Fatty acids, bile acids and oxylipins in human maternal feces by C18 LC-MS

Mothers in a mother–infant cohort provided stool around delivery and during the following months. Samples were homogenised, extracted with methanol, and analysed by C18 reversed-phase chromatography with negative-ion mass spectrometry, which covers free fatty acids, bile acids and oxidised lipids. Time points are pooled.

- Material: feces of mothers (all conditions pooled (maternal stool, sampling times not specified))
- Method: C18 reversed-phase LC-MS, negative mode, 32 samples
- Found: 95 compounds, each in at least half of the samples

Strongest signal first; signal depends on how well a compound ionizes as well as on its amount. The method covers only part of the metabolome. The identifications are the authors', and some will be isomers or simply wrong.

rank	molecule	detected_in
1	Oleic acid	32/32
2	Linoleic acid	32/32
3	Deoxycholic acid	32/32
4	Palmitic acid	32/32
5	Stearic acid	32/32
6	alpha-Linolenic acid	32/32
7	Lithocholic acid	32/32
8	Glycocholic acid	32/32
9	Myristic acid	32/32
10	2-Hydroxyhexadecanoic acid	32/32
11	Palmitoleic acid	32/32
12	Pentadecanoic acid	32/32
13	Oleanolic acid	32/32
14	Eicosenoic acid	32/32
15	Cholic acid	32/32
16	Heptadecanoic acid	32/32
17	Hyodeoxycholic acid or Ursodeoxycholic acid	32/32
18	Eicosatrienoic acid	32/32
19	Arachidonic acid	32/32
20	Eicosadienoic acid	32/32
21	Sebacic acid	32/32
22	Chenodeoxycholic acid	32/32
23	Nervonic acid	32/32
24	Oxypurinol	32/32
25	Phytanic acid	32/32
26	13-HODE	32/32
27	Hexose	32/32
28	Arachidic acid	32/32
29	Docosahexaenoic acid	32/32
30	Dimethyluric acid	32/32
31	Docosapentaenoic acid	32/32
32	Adrenic acid	32/32
33	12,13-DiHOME	32/32
34	13-Docosenoic acid	32/32
35	Carboxyibuprofen	32/32
36	Lauric acid	32/32
37	9,10-DiHOME	32/32
38	Undecanedioic acid	32/32
39	Dodecanedioic acid	32/32
40	Eicosapentaenoic acid	32/32
41	Taurocholic acid	32/32
42	Nonadecanoic acid	32/32
43	Glycodeoxycholic acid	32/32
44	4-Hydroxyphenylacetic acid	32/32
45	Glycochenodeoxycholic acid	32/32
46	Taurodeoxycholic acid	32/32
47	Pregnenolone sulfate	32/32
48	17-Methylstearic acid	32/32
49	Ribothymidine	32/32
50	Levulinic acid	32/32
51	Porphobilinogen	32/32
52	Taurochenodeoxycholic acid	32/32
53	N-Acetyltyrosine	32/32
54	Hexadecanedioic acid	32/32
55	Carnosol	32/32
56	4-Hydroxystyrene	32/32
57	Myristoleic acid	32/32
58	Tetradecanedioic acid	32/32
59	Capric acid	32/32
60	Palmitoylethanolamide	32/32
61	Phenyllactic acid	32/32
62	Saccharin	32/32
63	N-Formylmethionine	32/32
64	Acesulfame	22/32
65	Taurolithocholic acid	32/32
66	N-Acetylalanine	32/32
67	Salicylic acid	32/32
68	Heptanoic acid	32/32
69	3-Hydroxyhexanoic acid	32/32
70	Phenylacetylglutamine	32/32
71	Taurohyodeoxycholic acid or Tauroursodeoxycholic acid	32/32
72	Ibuprofen	26/32
73	5,6-DiHETrE	32/32
74	2-Hydroxyoctanoic acid	32/32
75	Cinnamoylglycine	32/32
76	Eicosanedioic acid	32/32
77	5-HETE	32/32
78	3-Hydroxydecanoic acid	32/32
79	5,6-DiHETE	32/32
80	12-HETE or 8-HETE	32/32
81	9-HETE	31/32
82	15-HEPE	31/32
83	11-HETE	31/32
84	12-HEPE or 8-HEPE	29/32
85	5-HEPE	30/32
86	15-HETE	27/32
87	11-HEPE	29/32
88	8,15-DiHETE	31/32
89	11-HDoHE	30/32
90	7-HDoHE or 8-HDoHE	31/32
91	9-HEPE	30/32
92	HDoHE	25/32
93	14,15-DiHETE	26/32
94	20-HDoHE	22/32
95	17,18-DiHETE	17/32

Besides oleic, linoleic and palmitic acid, the secondary bile acids deoxycholic and lithocholic acid rank near the top, well above their primary precursors. These secondary bile acids are made by colonic bacteria through 7α-dehydroxylation. Dietary and drug-derived compounds such as oleanolic acid and a carboxylated ibuprofen metabolite are also detected.